## MAST4 Microtubule-associated serine/threonine-protein kinase 4, Homo sapiens

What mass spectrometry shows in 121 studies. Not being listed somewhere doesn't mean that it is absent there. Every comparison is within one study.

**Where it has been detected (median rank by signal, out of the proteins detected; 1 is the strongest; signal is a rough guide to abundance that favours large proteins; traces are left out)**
- urothelial cells (Homo sapiens with BK polyomavirus) | rank 400 of 7500 (1 study)
- urothelial cells | rank 400 of 7500 (1 study)
- soleus muscle | rank 860 of 5800 (1 study)
- bronchial epithelial cells (Homo sapiens with Severe acute respiratory syndrome coronavirus 2) | rank 1100 of 5400 (1 study)
- bronchial epithelial cells (Homo sapiens with Severe acute respiratory syndrome-related coronavirus) | rank 1100 of 5400 (1 study)
- bronchial epithelial cells | rank 1300 of 5500 (1 study)
- monocyte-derived mature dendritic cells (Homo sapiens with Human alphaherpesvirus 1) | rank 1400 of 3900 (1 study)
- organotypic epidermis | rank 1900 of 6700 (1 study)
- monocyte-derived mature dendritic cells | rank 1500 of 3900 (1 study)
- hippocampal graft (Homo sapiens with Mus musculus) | rank 2200 of 7600 (1 study)
- placenta barrier model | rank 2100 of 7000 (1 study)
- esophagus | rank 1700 of 4700 (2 studies, 1500 to 2000)
- renal proximal tubular epithelial cells | rank 2400 of 7500 (1 study)
- head and neck squamous cell carcinoma tumor | rank 2900 of 9200 (1 study)
- renal proximal tubular epithelial cells (Homo sapiens with BK polyomavirus) | rank 2600 of 7500 (1 study)
- KBM-7 cells | rank 2700 of 7500 (1 study)
- skeletal muscle | rank 2500 of 5100 (1 study)
- heart left ventricle | rank 2600 of 5500 (3 studies, 1100 to 3800)
- cartilage chondrocytes | rank 2000 of 3100 (1 study)
- peripheral blood leukemia cells | rank 2800 of 5600 (1 study)
- umbilical vein endothelial cells | rank 2900 of 6200 (2 studies, 1900 to 3900)
- temporal cortex | rank 2800 of 5300 (1 study)
- kidney tubular epithelial cells | rank 3700 of 9200 (1 study)
- RKO cells | rank 3300 of 7100 (4 studies, 2600 to 3700)
- cerebellum | rank 2500 of 3900 (1 study)
- valve interstitial cells | rank 3600 of 7600 (1 study)
- hTERT RPE-1 cells | rank 3700 of 7800 (2 studies, 2700 to 4700)
- MDA-MB-231 cells | rank 4100 of 9300 (3 studies, 2600 to 6400)
- skin organoid epidermis | rank 3600 of 7100 (1 study)
- cultured breast cell line | rank 3600 of 6900 (1 study)
- ARPE-19 cells | rank 4000 of 8300 (1 study)
- SH-SY5Y cells | rank 4300 of 9000 (2 studies, 3500 to 5000)
- pancreatic islets | rank 3300 of 5200 (2 studies, 2400 to 4300)
- aortic endothelial cells | rank 3700 of 6100 (2 studies, 2500 to 4900)
- T-REx-293 cells | rank 4600 of 8900 (1 study)
- MAST109 cells | rank 4600 of 8700 (1 study)
- blood outgrowth endothelial cells | rank 4500 of 8300 (1 study)
- KCNR cells | rank 4600 of 8700 (1 study)
- HaCaT cells | rank 4500 of 8400 (3 studies, 3900 to 6000)
- tumor | rank 3900 of 6200 (1 study)
- mesenchymal stem cells | rank 3900 of 6300 (1 study)
- HFFF-TERT fibroblasts (Homo sapiens with human cytomegalovirus) | rank 4200 of 7300 (1 study)
- MRC-5 cells (Homo sapiens with Simian adenovirus Y25 with Severe acute respiratory syndrome coronavirus 2) | rank 3900 of 5900 (1 study)
- luminal progenitor cells | rank 3800 of 5800 (1 study)
- cardiac endothelial cells | rank 4600 of 8400 (1 study)
- Mast97 cells | rank 4700 of 8700 (1 study)
- HaCaT cells (Homo sapiens with Human alphaherpesvirus 1) | rank 3900 of 5800 (1 study)
- MRC-5 cells | rank 3900 of 5900 (1 study)
- HFFF-TERT fibroblasts (Homo sapiens with Human betaherpesvirus 5) | rank 4500 of 7800 (1 study)
- pancreatic neuroendocrine neoplasm | rank 4300 of 7000 (1 study)
- fibroblasts (Homo sapiens with Human betaherpesvirus 5) | rank 4300 of 6900 (1 study)
- endothelial colony forming cells | rank 4700 of 8300 (1 study)
- fibroblasts (Homo sapiens with human cytomegalovirus) | rank 4200 of 6600 (1 study)
- HCT116 cells | rank 5400 of 11000 (1 study)
- fibroblasts (Homo sapiens with Murine respirovirus) | rank 4500 of 7300 (1 study)
- CD34+ hematopoietic stem/progenitor cells | rank 4400 of 7000 (1 study)
- lung endothelial cells | rank 4900 of 8500 (1 study)
- fibroblasts | rank 4500 of 7000 (2 studies, 4400 to 4600)
- iPSC-derived retinal pigment epithelium | rank 4700 of 7600 (1 study)
- dermal microvascular endothelial cells | rank 4400 of 6500 (1 study)
- liver endothelial cells | rank 5100 of 8400 (1 study)
- skin tumor | rank 4500 of 6500 (1 study)
- HEK293 cells | rank 5200 of 8700 (1 study)
- MFM223 and MDA-MB-231 cells | rank 4600 of 6900 (1 study)
- iPSC-derived cardiomyocytes | rank 4500 of 6500 (1 study)
- A549 cells | rank 5100 of 8400 (4 studies, 3200 to 6100)
- HUVEC | rank 5100 of 8500 (3 studies, 4200 to 5600)
- exocrine pancreas | rank 4600 of 6700 (1 study)
- kidney endothelial cells | rank 5200 of 8500 (1 study)
- brain endothelial cells | rank 5200 of 8500 (1 study)
- Jurkat cells | rank 5400 of 8800 (2 studies, 5300 to 5600)
- prefrontal cortex | rank 5400 of 8500 (1 study)
- SK-MEL-28 cells | rank 6000 of 11000 (1 study)
- MCF10A cells | rank 5000 of 7400 (3 studies, 4500 to 5000)
- ovarian tumor | rank 5100 of 7300 (1 study)
- Flp-In 293 cells | rank 5300 of 7700 (1 study)
- RC-K8 cells | rank 5400 of 7800 (1 study)
- Huh7 cells | rank 6300 of 10000 (2 studies, 5900 to 6600)
- foreskin fibroblasts | rank 5800 of 8800 (1 study)
- HT-1080 cells | rank 5900 of 8900 (1 study)
- embryoid bodies | rank 6100 of 8900 (1 study)
- LNCaP cells | rank 6200 of 8800 (1 study)
- LS180 cells | rank 7100 of 11000 (1 study)
- NCI-H660 cells | rank 6600 of 9500 (1 study)
- prostate cancer cells | rank 6700 of 9600 (1 study)
- Merkel cell carcinoma xenograft tumor (Homo sapiens with Mus musculus) | rank 7300 of 11000 (1 study)

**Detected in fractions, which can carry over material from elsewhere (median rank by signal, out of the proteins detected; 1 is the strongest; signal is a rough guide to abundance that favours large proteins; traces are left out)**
- MCF-12F cells, mitochondria | rank 360 of 2100 (1 study)
- MDA-MB-231 cells, mitochondria | rank 520 of 2100 (1 study)
- T47D cells, mitochondria | rank 600 of 2100 (1 study)
- angular gyrus, sarkosyl-insoluble fraction | rank 2000 of 7500 (1 study)

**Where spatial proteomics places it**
- cytosol | NCI-H2009 cells
- microtubule cytoskeleton | HEK293 cells

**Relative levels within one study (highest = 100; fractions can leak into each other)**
- HCC1187 cells 100, HCC1937 cells 98, MCF7 cells 94, BT-549 cells 88, down to SK-BR-3 cells 45
- HCC1937 cells 100, BT-549 cells 97, SUM185PE cells 94, MDA-MB-231 cells 66, down to HCC2157 cells 43
- MOLT-13 cells 100, PEER cells 82, BE-13 cells 69, COG-LL-317 cells 69, down to Kasumi-10 cells 19

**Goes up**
- human A375 melanoma cells; riboflavin-deficient vs 1 µM riboflavin medium, 144 h: 1.9× (n=5)
- cultured human cells (FamC set); Torin plus CK2 inhibitor vs Torin alone: 1.7× (n=4)
- cultured human cells (FamB set); Torin vs DMSO: 1.9× (n=4)
- cultured human cells (FamB set); Torin plus CK2 inhibitor vs Torin alone: 1.9× (n=4)
- embryoid bodies differentiated from human HS980 embryonic stem cells vs human HS980 embryonic stem cells; embryoid body differentiation vs undifferentiated stem cells: 1.9× (n=3)
- NP-40-soluble fraction of human IMR90 lung fibroblasts; replicative senescent vs proliferative, both ATP-supplemented: 2.1× (n=4)
- proliferative early-passage human IMR90 lung fibroblasts; Inflachromene (5 days) vs untreated: 1.7× (n=3)
- proliferative early-passage human IMR90 lung fibroblasts; hydrogen peroxide (2 h, lysed 24 h later) vs untreated: 3× (n=3)
- human IMR90 lung fibroblasts; replicative senescence vs proliferative cells: 1.6× (n=4)
- H9 human embryonic stem cells differentiating into induced neurons by NGN2 induction; day 1 vs day 0 of neuronal differentiation: 1.3× (n=2)
- H9 human embryonic stem cells differentiating into induced neurons by NGN2 induction; day 2 vs day 0 of neuronal differentiation: 1.6× (n=2)
- H9 human embryonic stem cells differentiating into induced neurons by NGN2 induction; day 4 vs day 0 of neuronal differentiation: 2× (n=2)
- H9 human embryonic stem cells differentiating into induced neurons by NGN2 induction; day 6 vs day 0 of neuronal differentiation: 1.7× (n=2); this study has 3 more such comparisons
- human induced pluripotent stem cells differentiated into keratinocytes in culture; day 17 of differentiation vs day 0: 2.7× (n=5)
- human induced pluripotent stem cells differentiated into keratinocytes in culture; passage 0 vs day 17 of differentiation: 1.6× (n=5)
- human jejunal enteroids derived from adult stem cells; apical-out suspension culture vs Matrigel culture, both in differentiation medium for 6 days: 5.9× (n=4)
- human K029A melanoma cells; chronic BRAF-inhibitor resistant vs parental, both DMSO-treated: 1.4× (n=3)
- human NCI-H1944 lung adenocarcinoma cells; IFN-γ (48 h) vs no IFN-γ, both with negative control siRNA: 1.4× (n=3)
- human PC3 cells; compound T (48 h) vs DMSO: 1.8× (n=3)
- human RKO colon carcinoma cells; vemurafenib-resistant vs vemurafenib-sensitive parental cells: 1.5× (n=7)
- human RPE1 cells arrested in G1 with palbociclib; palbociclib 6 days vs 2 days: 1.4× (n=3)
- human SH-SY5Y neuroblastoma cells; differentiation for 10 days vs undifferentiated, wild type: 4.6× (n=3)

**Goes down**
- human 22Rv1 prostate cancer cells vs human RWPE-1 benign prostate epithelial cells; 22Rv1 prostate cancer cells vs benign RWPE-1 cells, both in MEM: 2.2× (n=3)
- human A431 epidermoid carcinoma cells; gefitinib (48 h) vs untreated, both with BCL6 siRNA: 1.3× (n=3)
- human ASC/TERT1 adipose-derived mesenchymal stem cells carrying an empty vector; osteogenic induction for 14 days vs growth medium (day 0), mock control cells: 1.9× (n=3)
- primary B cells isolated from human peripheral blood and cultured; EBV infection (7 days) vs uninfected: 2.1× (n=3)
- laser-microdissected epithelial cells from human fallopian tube lesions and high-grade serous carcinoma; invasive carcinoma vs FOXJ1-negative epithelium: 1.8× (n=6)
- human induced pluripotent stem cells 201B7 vs human dermal fibroblasts HDF1388 in culture; iPSC 201B7 vs parental dermal fibroblasts: quantified only in Fibroblasts (n=3)
- human LNCaP prostate cancer cells vs human RWPE-1 benign prostate epithelial cells; LNCaP prostate cancer cells vs benign RWPE-1 cells, both in MEM: 1.8× (n=3)
- human MCF-7 breast cancer cells FACS-sorted from 3D spheroids; co-culture with neural progenitor cells vs spheroids alone: 1.7× (n=4)
- human PC3 prostate cancer cells vs human RWPE-1 benign prostate epithelial cells; PC3 prostate cancer cells vs benign RWPE-1 cells, both in MEM: 1.7× (n=3)

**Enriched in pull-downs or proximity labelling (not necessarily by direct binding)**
- GFP-Trap pull-downs from human HEK293 cells overexpressing EGFP-tagged constructs; EGFP-MAST1 truncation mast116 pull-down vs EGFP alone: quantified only in MAST1 trunc 116 (n=3)
- GFP-Trap pull-downs from human HEK293 cells overexpressing EGFP-tagged constructs; EGFP-MAST1 truncation mast168 pull-down vs EGFP alone: quantified only in MAST1 trunc 168 (n=3)
- streptavidin pull-downs from human HEK293T (Flp-In T-REx 293) cells with tetracycline-induced expression of the biotin ligase BirA*, grown with biotin; PSMA4-BirA* pull-down vs BirA* alone: 3.9× (n=4)
- streptavidin pull-downs from human HEK293T (Flp-In T-REx 293) cells with tetracycline-induced expression of the biotin ligase BirA*, grown with biotin; PSMC2-BirA* pull-down vs BirA* alone: 3.9× (n=4)
- GFP-Trap pull-downs from human hTERT-RPE1 cells stably expressing GFP-WDFY2 vs GFP-Trap pull-downs from human hTERT-RPE1 cells stably expressing GFP; GFP-WDFY2 pull-down vs GFP alone: quantified only in GFP-WDFY2 (n=3)
- anti-AAK1 immunoprecipitates from human hTERT RPE1 cells; anti-AAK1 IP from wild-type vs AAK1 knockout cells: 9× (n=4)
- streptavidin pull-downs of biotinylated proteins from human MRC-5/hTERT lung fibroblasts expressing TurboID fusions; IFNAR2-TurboID vs Lyn11-GFP-TurboID, both with IFN-α2 for 60 min: quantified only in IFNAR2 60 min (n=3)

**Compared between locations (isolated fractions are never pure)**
- Homo sapiens CD4+ T cells; nucleus vs cytosol, resting cells: 2.6× lower (n=3)
- Homo sapiens CD4+ T cells; membrane/organelle fraction vs cytosol, resting cells: 1.7× lower (n=3)
- Homo sapiens; RKO cells vs iPSCs: 5× higher (n=3)

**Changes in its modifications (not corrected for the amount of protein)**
- S1292 phosphorylation (O15021): human BT-474 cells; 10% serum (10 min) vs untreated: 19× lower (n=4)
- S1292 phosphorylation (O15021): human ML-1 cells; 10% serum (10 min) vs untreated: 2.1× higher (n=4)
- S1370 phosphorylation (O15021): human Jurkat T cells; activation for 6 h vs unstimulated: 1.7× lower (n=3)
- S1370 phosphorylation (O15021): human Jurkat T cells; activation for 18 h vs unstimulated: 2.5× higher (n=3)
- S1370 phosphorylation (O15021): human MCF7 breast cancer cells; long-term estrogen-deprived (LTED) vs parental, both serum-starved and unstimulated: 5.8× lower (n=3)
- S1370 phosphorylation (O15021): human MCF7 breast cancer cells; tamoxifen-resistant (TAMR) vs parental, both serum-starved and unstimulated: 9.3× lower (n=3)
- S1370 phosphorylation (O15021): human RPE-1 retinal pigment epithelial cells; kinase-dead DYRK1A(K188R)-SFB vs wild-type DYRK1A-SFB overexpression: 1.7× higher (n=4)
- S1370 phosphorylation (O15021): human U251 glioblastoma cells; 10 µM ALGERNON (72 h) vs untreated: 1.7× lower (n=4)
- S1377 phosphorylation (O15021): human cardiac myocytes (HCM) in culture; 10% serum (10 min) vs untreated: 2.9× higher (n=4)
- S1377 phosphorylation (O15021): human OVCAR5 ovarian cancer cells; cisplatin for 24 h vs untreated, V5-CT45 cells: 4× higher (n=4)
- S1384 phosphorylation (O15021): human RPE1 epithelial cells; DYRK1B-SFB overexpression (doxycycline, 36 h) vs DYRK1B control line: 1.4× lower (n=2)
- S1391 phosphorylation (O15021): human iPSC-derived alveolar epithelial type 2 cells carrying doxycycline-inducible KRAS G12D; doxycycline-induced KRAS G12D vs vehicle: 1.3× lower (n=4)
- S1391 phosphorylation (O15021): human RPE-1 retinal pigment epithelial cells; DYRK1A(WT)-SFB overexpression vs parental: 1.3× lower (n=4)
- S1397 phosphorylation (O15021): human cardiac myocytes (HCM) in culture; 10% serum (10 min) vs untreated: 3.3× lower (n=4)
- S1397 phosphorylation (O15021): human DLD-1 cells; 10% serum (10 min) vs untreated: 3.4× lower (n=4)
- S1419 phosphorylation (O15021): human HaCaT cells; 10% serum (10 min) vs untreated: 1.8× lower (n=4)
- S1419 phosphorylation (O15021): human JMSU1 bladder cancer cells; erdafitinib-resistant vs parental: 3.9× higher (n=3)
- S1467 phosphorylation (O15021): human BT-474 cells; 10% serum (10 min) vs untreated: 1.9× lower (n=4)
- S1467 phosphorylation (O15021): human ML-1 cells; 10% serum (10 min) vs untreated: 1.7× higher (n=4)
- S1467 phosphorylation (O15021): human retinal pigment epithelial cells; okadaic acid vs untreated: 1.6× lower (n=3)
- S1523 phosphorylation (O15021): human BL-2 Burkitt lymphoma cells; 30 min anti-IgM stimulation vs unstimulated, both with DMSO solvent: 1.8× lower (n=2)
- S1523 phosphorylation (O15021): human MCF7 breast cancer cells; tamoxifen-resistant (TAMR) vs parental, both serum-starved and unstimulated: 5.7× lower (n=3)
- S1523 phosphorylation (O15021): human retinal pigment epithelial cells; okadaic acid vs untreated: 1.4× lower (n=3)
- S156 phosphorylation (O15021): human MCF7 breast cancer cells; EGF 5 nM (10 min) vs unstimulated in LTED cells: 250× higher (n=3)
- S1694 phosphorylation (O15021): human HaCaT cells; 10% serum (10 min) vs untreated: 2× higher (n=4)
- S1779 phosphorylation (O15021): human BL-2 Burkitt lymphoma cells; 30 min anti-IgM stimulation vs unstimulated, both with DMSO solvent: 1.6× higher (n=2)
- S1779 phosphorylation (O15021): human BT-474 cells; 10% serum (10 min) vs untreated: 1.7× higher (n=4)
- S1779 phosphorylation (O15021): human cardiac myocytes (HCM) in culture; 10% serum (10 min) vs untreated: 1.7× higher (n=4)
- S1779 phosphorylation (O15021): human DLD-1 cells; 10% serum (10 min) vs untreated: 1.8× higher (n=4)
- S1779 phosphorylation (O15021): human HepG2 cells; 10% serum (10 min) vs untreated: 1.6× higher (n=4)
- S1779 phosphorylation (O15021): human ML-1 cells; 10% serum (10 min) vs untreated: 3.3× higher (n=4)
- S1779 phosphorylation (O15021): human retinal pigment epithelial cells; USP7 inhibitor (2 h) vs untreated: 2.5× higher (n=3)
- S1779 phosphorylation (O15021): human retinal pigment epithelial cells; USP7 inhibitor (4 h) vs untreated: 2.3× higher (n=2)
- S1779 phosphorylation (O15021): differentiated human SGBS adipocytes at day 12 vs human SGBS preadipocytes; differentiated adipocytes (solvent) vs preadipocytes: 2.8× higher (n=4)
- S1779 phosphorylation (O15021): human skin-derived mast cells cultured from skin; SCF (8 min) vs untreated: quantified only in SCF 8 min (n=3)
- S1779 phosphorylation (O15021): human skin-derived mast cells cultured from foreskin tissue; SCF (8 min) vs untreated: quantified only in SCF 8 min (n=3)
- S1779 phosphorylation (O15021): human WM239a melanoma cells stably expressing BRAF V600E; trametinib (1 µM, 2 h) vs DMSO: 3.5× lower (n=4)
- S1822 phosphorylation (O15021): human RPE-1 retinal pigment epithelial cells; kinase-dead DYRK1A(K188R)-SFB vs wild-type DYRK1A-SFB overexpression: 1.3× lower (n=4)
- S1830 phosphorylation (O15021): human cardiac myocytes (HCM) in culture; 10% serum (10 min) vs untreated: 14× higher (n=4)
- S1860 phosphorylation (O15021): human NCI-H358 lung cancer cells; MRTX1257 (24 h) vs DMSO: 1.4× higher (n=4)
- S1947 phosphorylation (O15021): human cardiac myocytes (HCM) in culture; 10% serum (10 min) vs untreated: 4.8× lower (n=4)
- S1947 phosphorylation (O15021): human ML-1 cells; 10% serum (10 min) vs untreated: 24× higher (n=4)
- S1962 phosphorylation (O15021): human HaCaT cells; 10% serum (10 min) vs untreated: 4.2× higher (n=4)
- S1997 phosphorylation (O15021): human cardiac myocytes (HCM) in culture; 10% serum (10 min) vs untreated: 3.9× lower (n=4)
- S2357 phosphorylation (O15021): human HaCaT cells; 10% serum (10 min) vs untreated: 3.5× lower (n=4)
- S2442 phosphorylation (O15021): human ML-1 cells; 10% serum (10 min) vs untreated: 5.7× lower (n=4)
- S2442 phosphorylation (O15021): human retinal pigment epithelial cells; okadaic acid vs untreated: 1.4× lower (n=3)
- S2442 phosphorylation (O15021): human RPE1 epithelial cells; DYRK1B-SFB overexpression (doxycycline, 36 h) vs DYRK1B control line: 1.8× higher (n=2)
- S2460 phosphorylation (O15021): human cardiac myocytes (HCM) in culture; 10% serum (10 min) vs untreated: 2.3× lower (n=4)
- S2462 phosphorylation (O15021): human HaCaT cells; 10% serum (10 min) vs untreated: 45× higher (n=4)
- S248 phosphorylation (O15021): human cardiac myocytes (HCM) in culture; 10% serum (10 min) vs untreated: 3.2× lower (n=4)
- S248 phosphorylation (O15021): human HaCaT cells; 10% serum (10 min) vs untreated: 3.6× lower (n=4)
- S2520 phosphorylation (O15021): human BT-474 cells; 10% serum (10 min) vs untreated: 1.9× lower (n=4)
- S2520 phosphorylation (O15021): human coronary artery endothelial cells in culture; VEGFA (5 min) vs untreated: 2.9× higher (n=4)
- S2520 phosphorylation (O15021): human coronary artery endothelial cells in culture; VEGFA (15 min) vs untreated: 2.5× higher (n=4)
- S2520 phosphorylation (O15021): human HaCaT cells; 10% serum (10 min) vs untreated: 1.9× higher (n=4)
- S2520 phosphorylation (O15021): human ML-1 cells; 10% serum (10 min) vs untreated: 2.1× higher (n=4)
- S2520 phosphorylation (O15021): human RPE1 epithelial cells; DYRK1B-SFB overexpression (doxycycline, 36 h) vs DYRK1B control line: 1.6× higher (n=2)
- S2552 phosphorylation (O15021): human DLD-1 cells; 10% serum (10 min) vs untreated: 5.2× higher (n=4)
- S2552 phosphorylation (O15021): human HaCaT cells; 10% serum (10 min) vs untreated: 6.3× higher (n=4)
- S257 phosphorylation (O15021): human BT-474 cells; 10% serum (10 min) vs untreated: 2.8× higher (n=4)
- S257 phosphorylation (O15021): human cardiac myocytes (HCM) in culture; 10% serum (10 min) vs untreated: 1.6× higher (n=4)
- S257 phosphorylation (O15021): human HaCaT cells; 10% serum (10 min) vs untreated: 3.1× higher (n=4)
- S261 phosphorylation (O15021): human HaCaT cells; 10% serum (10 min) vs untreated: 10× higher (n=4)
- S266 phosphorylation (O15021): human BT-474 cells; 10% serum (10 min) vs untreated: 3.1× higher (n=4)
- S266 phosphorylation (O15021): human cardiac myocytes (HCM) in culture; 10% serum (10 min) vs untreated: 3.2× higher (n=4)
- S266 phosphorylation (O15021): human DLD-1 cells; 10% serum (10 min) vs untreated: 2.5× higher (n=4)
- S266 phosphorylation (O15021): human HaCaT cells; 10% serum (10 min) vs untreated: 2.5× higher (n=4)
- S266 phosphorylation (O15021): human ML-1 cells; 10% serum (10 min) vs untreated: 3× higher (n=4)
- S268 phosphorylation (O15021): human HaCaT cells; 10% serum (10 min) vs untreated: 18× lower (n=4)
- T1390 phosphorylation (O15021): human RPE-1 retinal pigment epithelial cells; DYRK1A(WT)-SFB overexpression vs parental: 1.4× lower (n=4)
- T1586 phosphorylation (O15021): human retinal pigment epithelial cells; USP7 inhibitor (2 h) vs untreated: 1.9× higher (n=3)
- T1586 phosphorylation (O15021): human retinal pigment epithelial cells; USP7 inhibitor (4 h) vs untreated: 3.6× higher (n=2)
- T1586 phosphorylation (O15021): human retinal pigment epithelial cells; okadaic acid vs untreated: 2.4× higher (n=3)
- T321 phosphorylation (O15021): human HaCaT cells; 10% serum (10 min) vs untreated: 3.1× higher (n=4)